## Tmem160 (Transmembrane protein 160) in Rattus norvegicus

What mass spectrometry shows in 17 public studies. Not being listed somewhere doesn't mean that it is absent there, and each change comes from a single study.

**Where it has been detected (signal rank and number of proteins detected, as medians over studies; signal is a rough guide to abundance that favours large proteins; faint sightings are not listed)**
- kidney tubules [#810 of 5900 (1 study)]
- glomerulus [#1100 of 6200 (1 study)]
- cultured neuronal cells [#1900 of 6300 (1 study)]
- atrial cardiomyocytes [#1700 of 4400 (1 study)]
- liver [#1900 of 4100 (1 study)]
- R28 cells [#2100 of 4200 (1 study)]
- hippocampus [#2900 of 8000 (3 studies, 1400 to 5700)]
- NR8383 cells [#2600 of 6000 (1 study)]
- kidney [#3200 of 6500 (2 studies, 2800 to 3600)]
- heart [#3300 of 5700 (2 studies, 3200 to 3500)]
- INS-1E cells [#5000 of 10000 (1 study)]
- bone marrow mesenchymal stromal cells [#4600 of 7300 (1 study)]

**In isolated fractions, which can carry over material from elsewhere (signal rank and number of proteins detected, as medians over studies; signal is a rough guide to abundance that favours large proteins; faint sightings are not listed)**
- INS-1E cells, nucleus [#1900 of 9300 (1 study)]

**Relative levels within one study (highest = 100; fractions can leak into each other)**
- fractions of INS-1E cells: nucleus 100, membranes 32, whole 16

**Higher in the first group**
- membrane-enriched fraction of rat L6 myoblast cell line differentiated into myotubes; 3 days of differentiation vs undifferentiated myoblasts: 1.5x (n=3)
- membrane-enriched fraction of rat L6 myoblast cell line differentiated into myotubes; 7-day myotubes vs undifferentiated myoblasts: 2.2x (n=3)

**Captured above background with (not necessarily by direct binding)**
- RFP-Trap pull-downs from neonatal rat ventricular myocytes; PDE3A1-mCherry pull-down vs mCherry alone: quantified only in PDE3A1 bait (n=3)

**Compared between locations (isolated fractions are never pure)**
- Rattus norvegicus INS-1E cells; membrane fraction vs total lysate: 1.5x higher (n=3)
- Rattus norvegicus INS-1E cells; nucleus vs total lysate: 5.4x higher (n=3)
- Rattus norvegicus; lung vs kidney: 4.5x lower (n=4)
- Rattus norvegicus; testis vs kidney: quantified only in kidney (n=4)